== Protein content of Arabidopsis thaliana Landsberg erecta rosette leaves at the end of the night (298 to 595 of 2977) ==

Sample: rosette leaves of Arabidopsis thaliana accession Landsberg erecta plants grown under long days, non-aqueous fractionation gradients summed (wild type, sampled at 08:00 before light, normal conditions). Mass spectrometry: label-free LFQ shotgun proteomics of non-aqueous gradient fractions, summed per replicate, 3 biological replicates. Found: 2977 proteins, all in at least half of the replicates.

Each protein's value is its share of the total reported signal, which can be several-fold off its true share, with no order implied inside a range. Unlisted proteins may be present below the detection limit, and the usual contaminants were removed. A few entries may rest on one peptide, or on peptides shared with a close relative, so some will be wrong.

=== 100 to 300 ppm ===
ACO2 (Aconitate hydratase 2, mitochondrial); ACO3 (Aconitate hydratase 3, mitochondrial); ACO4 (1-aminocyclopropane-1-carboxylate oxidase 4); ADG2 (Glucose-1-phosphate adenylyltransferase large subunit 1, chloroplastic); AED3 (Aspartyl protease AED3); AGT1 (Serine--glyoxylate aminotransferase); AKR2A (Ankyrin repeat domain-containing protein 2A); ALAAT1 (Alanine aminotransferase 1, mitochondrial); ALATS (Alanine--tRNA ligase); ALDH2C4 (Aldehyde dehydrogenase family 2 member C4); ALEU (Thiol protease aleurain); AMY3 (Alpha-amylase 3, chloroplastic); AOC2 (Allene oxide cyclase 2, chloroplastic); APA1 (Aspartic proteinase A1); APP2 (Aminopeptidase P2); APS2 (ATP sulfurylase 2); APX3 (L-ascorbate peroxidase 3).
APXS (L-ascorbate peroxidase S, chloroplastic/mitochondrial); ARGAH2 (Arginase 2, chloroplastic/mitochondrial); ASNAP2 (Alpha-soluble NSF attachment protein 2); ASP1 (Aspartate aminotransferase, mitochondrial); ASPG1 (Protein ASPARTIC PROTEASE IN GUARD CELL 1); At1g01800 (NAD(P)-binding Rossmann-fold superfamily protein); At1g10590 (Nucleic acid-binding, OB-fold-like protein); At1g14810 (semialdehyde dehydrogenase family protein); AT1G17100.1 (SOUL heme-binding family protein); At1g17220 (Translation initiation factor IF-2, chloroplastic); At1g21440 (Phosphoenolpyruvate carboxylase family protein); At1g29660 (GDSL esterase/lipase At1g29660); AT1G29920.1 (chlorophyll A/B-binding protein 2); AT1G51400.1 (Photosystem II 5 kD protein); AT1G56050.1 (GTP-binding protein-related); At1g57720 (Probable elongation factor 1-gamma 2); At1g60000 (RNA-binding (RRM/RBD/RNP motifs) family protein).
At1g66430 (Probable fructokinase-6, chloroplastic); At1g70730 (Probable phosphoglucomutase, cytoplasmic 2); At1g73110 (P-loop containing nucleoside triphosphate hydrolases superfamily protein); At1g75280 (Isoflavone reductase homolog P3); At2g26340 (unknown protein); AT2G30200.1 (catalytics); At2g35410 (RNA-binding (RRM/RBD/RNP motifs) family protein); At2g36145 (unknown protein); At2g44920 (Thylakoid lumenal 15 kDa protein 1, chloroplastic); At3g02770 (Putative 4-hydroxy-4-methyl-2-oxoglutarate aldolase 1); At3g08740 (elongation factor P (EF-P) family protein); At3g12390 (Nascent polypeptide-associated complex subunit alpha-like protein 1); At3g13930 (Dihydrolipoyllysine-residue acetyltransferase component 2 of pyruvate dehydrogenase complex, mitochondrial); At3g20820 (Leucine-rich repeat (LRR) family protein); At3g23600 (alpha/beta-Hydrolases superfamily protein); At3g49470 (Nascent polypeptide-associated complex subunit alpha-like protein 2); AT3G53990.1 (Adenine nucleotide alpha hydrolases-like superfamily protein).
At3g54400 (Eukaryotic aspartyl protease family protein); At3g62530 (ARM repeat superfamily protein); At3g63540 (Thylakoid lumenal 19 kDa protein, chloroplastic); At4g02580 (NADH dehydrogenase [ubiquinone] flavoprotein 2, mitochondrial); At4g03200 (catalytics); At4g10300 (RmlC-like cupins superfamily protein); At4g18810 (NAD(P)-binding Rossmann-fold superfamily protein); At4g24830 (Argininosuccinate synthase, chloroplastic); At4g37300 (maternal effect embryo arrest 59); At4g39970 (Haloacid dehalogenase-like hydrolase domain-containing protein At4g39970); At5g13450 (ATP synthase subunit O, mitochondrial); At5g19370 (Rhodanese-like/PpiC domain-containing protein 12, chloroplastic); At5g24490 (30S ribosomal protein, putative); At5g28840 (GDP-mannose 3,5-epimerase); AT5G42070.1 (unknown protein); At5g43830 (Aluminium induced protein with YGL and LRDR motifs); At5g45170 (Haloacid dehalogenase-like hydrolase (HAD) superfamily protein).
At5g47840 (Adenylate kinase 2, chloroplastic); At5g52840 (Probable NADH dehydrogenase [ubiquinone] 1 alpha subcomplex subunit 5, mitochondrial); At5g56260 (Putative 4-hydroxy-4-methyl-2-oxoglutarate aldolase 3); At5g64130 (cAMP-regulated phosphoprotein 19-related protein); ATJ3 (Chaperone protein dnaJ 3); ATP1 (Probable pterin-4-alpha-carbinolamine dehydratase, chloroplastic); atpF (ATP synthase subunit b, chloroplastic); ATS1 (Glycerol-3-phosphate acyltransferase, chloroplastic); BAM3 (Beta-amylase 3, chloroplastic); BCA4 (Beta carbonic anhydrase 4); BCCP1 (Biotin carboxyl carrier protein of acetyl-CoA carboxylase 1, chloroplastic); BG2 (Glucan endo-1,3-beta-glucosidase, acidic isoform); BOU (Mitochondrial carnitine/acylcarnitine carrier-like protein); BTR1 (Protein BTR1); CAC3 (Acetyl-coenzyme A carboxylase carboxyl transferase subunit alpha, chloroplastic); CAD4 (Cinnamyl alcohol dehydrogenase 4); CAD7 (Cinnamyl alcohol dehydrogenase 7).
CAP1 (Cyclase-associated protein 1); CARA (Carbamoyl phosphate synthase small chain, chloroplastic); CBSX2 (CBS domain-containing protein CBSX2, chloroplastic); CBSX3 (CBS domain-containing protein CBSX3, mitochondrial); CCOAOMT1 (Caffeoyl-CoA O-methyltransferase 1); CCT2 (T-complex protein 1 subunit beta); CCT3 (T-complex protein 1 subunit gamma); CFBP1 (Fructose-1,6-bisphosphatase 1, chloroplastic); CHLD (Magnesium-chelatase subunit ChlD, chloroplastic); CHLM (Magnesium protoporphyrin IX methyltransferase, chloroplastic); CLPB3 (Chaperone protein ClpB3, chloroplastic); CLPR1 (ATP-dependent Clp protease proteolytic subunit-related protein 1, chloroplastic); CLPT1 (ATP-dependent Clp protease ATP-binding subunit CLPT1, chloroplastic); CLPT2 (ATP-dependent Clp protease ATP-binding subunit CLPT2, chloroplastic); CML13 (Probable calcium-binding protein CML13); CML27 (Probable calcium-binding protein CML27); CORI3 (Cystine lyase CORI3).
COX6B-1 (Cytochrome c oxidase subunit 6b-1); CPN10 (10 kDa chaperonin, mitochondrial); CPN60B2 (Chaperonin 60 subunit beta 2, chloroplastic); CURT1B (Protein CURVATURE THYLAKOID 1B, chloroplastic); CYN (Cyanate hydratase); CYP26-2 (Peptidyl-prolyl cis-trans isomerase CYP26-2, chloroplastic); CYP37 (Peptidyl-prolyl cis-trans isomerase CYP37, chloroplastic); CYTC-1 (Cytochrome c-1); DAP (LL-diaminopimelate aminotransferase, chloroplastic); DHAD (Dihydroxy-acid dehydratase, chloroplastic); DXR (1-deoxy-D-xylulose 5-phosphate reductoisomerase, chloroplastic); EBP1 (ERBB-3 BINDING PROTEIN 1); EIF(ISO)4G1 (Eukaryotic translation initiation factor isoform 4G-1); EIF4A1 (Eukaryotic initiation factor 4A-1); EMB1467 (NADH dehydrogenase [ubiquinone] iron-sulfur protein 1, mitochondrial); EMB2360 (Glutathione reductase, chloroplastic); EMB3003 (Dihydrolipoyllysine-residue acetyltransferase component 5 of pyruvate dehydrogenase complex, chloroplastic).
EMB86 (Alanine--tRNA ligase, chloroplastic/mitochondrial); ENODL2 (Early nodulin-like protein 2); ERD14 (Dehydrin ERD14); FBA6 (Fructose-bisphosphate aldolase 6, cytosolic); FDC1 (Ferredoxin C 1, chloroplastic); FKBP13 (Peptidyl-prolyl cis-trans isomerase FKBP13, chloroplastic); FKBP16-3 (Peptidyl-prolyl cis-trans isomerase FKBP16-3, chloroplastic); FKBP16-4 (Peptidyl-prolyl cis-trans isomerase FKBP16-4, chloroplastic); FKBP62 (Peptidyl-prolyl cis-trans isomerase FKBP62); FOLD2 (Bifunctional protein FolD 2); FOLD4 (Bifunctional protein FolD 4, chloroplastic); FTRC (Ferredoxin-thioredoxin reductase catalytic chain, chloroplastic); FTSZ1 (Cell division protein FtsZ homolog 1, chloroplastic); FTSZ2-1 (Cell division protein FtsZ homolog 2-1, chloroplastic); FUM2 (Fumarate hydratase 2); GAD2 (Glutamate decarboxylase 2); GAMMACA2 (Gamma carbonic anhydrase 2, mitochondrial).
GATB (Glutamyl-tRNA(Gln) amidotransferase subunit B, chloroplastic/mitochondrial); GER3 (Germin-like protein subfamily 3 member 3); GLDP2 (Glycine dehydrogenase (decarboxylating) 2, mitochondrial); GLN1-2 (Glutamine synthetase cytosolic isozyme 1-2); GLO1 (Glycolate oxidase 1); GLT1 (Glutamate synthase 1 [NADH], chloroplastic); GLYK (D-glycerate 3-kinase, chloroplastic); GLYR1 (Glyoxylate/succinic semialdehyde reductase 1); GLYR2 (Glyoxylate/succinic semialdehyde reductase 2, chloroplastic); GPX1 (Phospholipid hydroperoxide glutathione peroxidase 1, chloroplastic); GRF1 (14-3-3-like protein GF14 chi); GRF3 (14-3-3-like protein GF14 psi); GRF5 (14-3-3-like protein GF14 upsilon); GRF6 (14-3-3-like protein G-BOX factor 14 lambda); GRF9 (14-3-3-like protein GF14 mu); GRXS14 (Monothiol glutaredoxin-S14, chloroplastic); GRXS16 (Bifunctional monothiol glutaredoxin-S16, chloroplastic).
GSA1 (Glutamate-1-semialdehyde 2,1-aminomutase 1, chloroplastic); GSH1 (Glutamate--cysteine ligase, chloroplastic); GSTF10 (Glutathione S-transferase F10); GSTL2 (Glutathione S-transferase L2, chloroplastic); GSTL3 (Glutathione S-transferase L3); GSTU19 (Glutathione S-transferase U19); HEMB1 (Delta-aminolevulinic acid dehydratase 1, chloroplastic); HISN8 (Histidinol dehydrogenase, chloroplastic); HSBP (Heat shock factor-binding protein); HSP70-10 (Heat shock 70 kDa protein 10, mitochondrial); HSP70-15 (Heat shock 70 kDa protein 15); HSP90-7 (Endoplasmin homolog); IAR4 (Pyruvate dehydrogenase E1 component subunit alpha-2, mitochondrial); IMDH3 (3-isopropylmalate dehydrogenase 3, chloroplastic); ISPD (2-C-methyl-D-erythritol 4-phosphate cytidylyltransferase, chloroplastic); ISPG (4-hydroxy-3-methylbut-2-en-1-yl diphosphate synthase (ferredoxin), chloroplastic); ISPH (4-hydroxy-3-methylbut-2-enyl diphosphate reductase, chloroplastic).
LAP2 (Leucine aminopeptidase 2, chloroplastic); LHCB5 (Chlorophyll a-b binding protein CP26, chloroplastic); LIR1 (Light-regulated protein 1, chloroplastic); LTD (Protein LHCP TRANSLOCATION DEFECT); MAM3 (Methylthioalkylmalate synthase 3, chloroplastic); METK3 (S-adenosylmethionine synthase 3); MFP1 (MAR-binding filament-like protein 1); ML3 (MD-2-related lipid-recognition protein 3); MOD1 (Enoyl-[acyl-carrier-protein] reductase [NADH], chloroplastic); MPH1 (Protein MAINTENANCE OF PSII UNDER HIGH LIGHT 1); MSD1 (Superoxide dismutase [Mn] 1, mitochondrial); MSR4 (Peptide methionine sulfoxide reductase A4, chloroplastic); MSRB2 (Peptide methionine sulfoxide reductase B2, chloroplastic); MTHFR1 (Methylenetetrahydrofolate reductase (NADH) 1); NADP-ME2 (NADP-dependent malic enzyme 2); ndhS (NAD(P)H-quinone oxidoreductase subunit S, chloroplastic); NDPK3 (Nucleoside diphosphate kinase III, chloroplastic/mitochondrial).
NIT1 (Nitrilase 1); NRP1 (Nodulin-related protein 1); NRS/ER (Bifunctional dTDP-4-dehydrorhamnose 3,5-epimerase/dTDP-4-dehydrorhamnose reductase); NTRC (NADPH-dependent thioredoxin reductase 3); OOP (Organellar oligopeptidase A, chloroplastic/mitochondrial); PAA2 (Proteasome subunit alpha type-6-B); PAB1 (Proteasome subunit alpha type-2-A); PAB2 (Polyadenylate-binding protein 2); PAB4 (Polyadenylate-binding protein 4); PAB8 (Polyadenylate-binding protein 8); PAD1 (Proteasome subunit alpha type-7-A); PAE1 (Proteasome subunit alpha type-5-A); PAP1 (Probable plastid-lipid-associated protein 1, chloroplastic); PAP13 (Probable plastid-lipid-associated protein 13, chloroplastic); PAP2 (Probable plastid-lipid-associated protein 2, chloroplastic); PAP3 (Probable plastid-lipid-associated protein 3, chloroplastic); PATL1 (Patellin-1).
PBA1 (Proteasome subunit beta type-6); PBF1 (Proteasome subunit beta type-1); PDH-E1 ALPHA (Pyruvate dehydrogenase E1 component subunit alpha-3, chloroplastic); PDIL1-2 (Protein disulfide isomerase-like 1-2); PDIL2-1 (Protein disulfide-isomerase like 2-1); PDX13 (Pyridoxal 5'-phosphate synthase subunit PDX1.3); PED1 (3-ketoacyl-CoA thiolase 2, peroxisomal); PFP-BETA1 (Pyrophosphate--fructose 6-phosphate 1-phosphotransferase subunit beta 1); PGDH1 (D-3-phosphoglycerate dehydrogenase 1, chloroplastic); PGM1 (2,3-bisphosphoglycerate-independent phosphoglycerate mutase 1); PGM2 (Probable 2,3-bisphosphoglycerate-independent phosphoglycerate mutase 2); PHS2 (Alpha-glucan phosphorylase 2, cytosolic); PLAT1 (PLAT domain-containing protein 1); PNP1 (Polyribonucleotide nucleotidyltransferase 1, chloroplastic); PNSL5 (Photosynthetic NDH subunit of lumenal location 5, chloroplastic); PORC (Protochlorophyllide reductase C, chloroplastic); PPA2 (Soluble inorganic pyrophosphatase 2).
PPC2 (Phosphoenolpyruvate carboxylase 2); PPC3-1.2 (Probable protein phosphatase 2C 20); PPD3 (PsbP domain-containing protein 3, chloroplastic); PPD6 (PsbP domain-containing protein 6, chloroplastic); PRXIIB (Peroxiredoxin-2B); PSAF (Photosystem I reaction center subunit III, chloroplastic); PSAT1 (Phosphoserine aminotransferase 1, chloroplastic); psbD (Photosystem II D2 protein); PURA (Adenylosuccinate synthetase, chloroplastic); QCR7-1 (Cytochrome b-c1 complex subunit 7-1, mitochondrial); RAF1.1 (Rubisco accumulation factor 1.1, chloroplastic); RANBP1A (Ran-binding protein 1 homolog a); RBG2 (Glycine-rich RNA-binding protein 2, mitochondrial); RGGB (RGG repeats nuclear RNA binding protein B); RP1 (Pyruvate, phosphate dikinase regulatory protein 1, chloroplastic); RPL10 (Large ribosomal subunit protein uL10c); RPL11B (Large ribosomal subunit protein uL5y/uL5x/uL5w).
RPL14B (Large ribosomal subunit protein eL14y); RPL15A (Large ribosomal subunit protein eL15z); RPL19C (Large ribosomal subunit protein eL19y); RPL22B (Large ribosomal subunit protein eL22z); RPL23AB (Large ribosomal subunit protein uL23y); RPL27AC (Large ribosomal subunit protein uL15x); RPL27C (Large ribosomal subunit protein eL27x); RPL30C (Large ribosomal subunit protein eL30x); RPL32A (Large ribosomal subunit protein eL32z); RPL4A (Large ribosomal subunit protein uL4z); RPL6B (Large ribosomal subunit protein eL6y); RPL7B (Large ribosomal subunit protein uL30y); RPL8A (Large ribosomal subunit protein uL2z); RPL9B (Large ribosomal subunit protein uL6z/uL6y); RPP1A (Large ribosomal subunit protein P1w); RPP2A (Large ribosomal subunit protein P2z); RPS10 (Small ribosomal subunit protein uS10c).
RPS14B (Small ribosomal subunit protein uS11y); RPS15D (Small ribosomal subunit protein uS19x); RPS16-1 (Small ribosomal subunit protein bS16cy); RPS16C (Small ribosomal subunit protein uS9x); RPS18A (Small ribosomal subunit protein uS13z/uS13y/uS13x); RPS19C (Small ribosomal subunit protein eS19x); RPS21C (Small ribosomal subunit protein eS21y); RPS27B (Small ribosomal subunit protein eS27y); RPS28C (Small ribosomal subunit protein eS28x); RPS3B (Small ribosomal subunit protein uS3y); RPS4B (Small ribosomal subunit protein eS4y); RPS6B (Small ribosomal subunit protein eS6y); rps7-A (Small ribosomal subunit protein uS7cz/uS7cy); RPS7C (Small ribosomal subunit protein eS7x); RPSaA (Small ribosomal subunit protein uS2z); RPT3 (26S proteasome regulatory subunit 6B homolog); SAL1 (3'(2'),5'-bisphosphate nucleotidase 1).
SAM1 (S-adenosylmethionine synthase 1); SBP2 (Selenium-binding protein 2); SBT1.4 (Subtilisin-like protease SBT1.4); SFGH (S-formylglutathione hydrolase); SGT1B (Protein SGT1 homolog B); SIR (Assimilatory sulfite reductase (ferredoxin), chloroplastic); SPDSYN1 (Spermidine synthase 1); STR1 (Thiosulfate/3-mercaptopyruvate sulfurtransferase 1, mitochondrial); TATB (Sec-independent protein translocase protein TATB, chloroplastic); THF1 (Protein THYLAKOID FORMATION 1, chloroplastic); TIC110 (Protein TIC110, chloroplastic); TIC40 (Protein TIC 40, chloroplastic); TPP2 (Tripeptidyl-peptidase 2); TUBB4 (Tubulin beta-4 chain); TUBB5 (Tubulin beta-5 chain); UEV1D (Ubiquitin-conjugating enzyme E2 variant 1D); UGD3 (UDP-glucose 6-dehydrogenase 3).
UGP1 (UTP--glucose-1-phosphate uridylyltransferase 1); UGP2 (UTP--glucose-1-phosphate uridylyltransferase 2); UPP (Uracil phosphoribosyltransferase, chloroplastic); VDAC3 (Mitochondrial outer membrane protein porin 3); VDE1 (Violaxanthin de-epoxidase, chloroplastic); VHA-G1 (V-type proton ATPase subunit G1); VIPP1 (Membrane-associated protein VIPP1, chloroplastic); WIN1 (Acetylornithine aminotransferase, chloroplastic/mitochondrial); XYL1 (Alpha-xylosidase 1).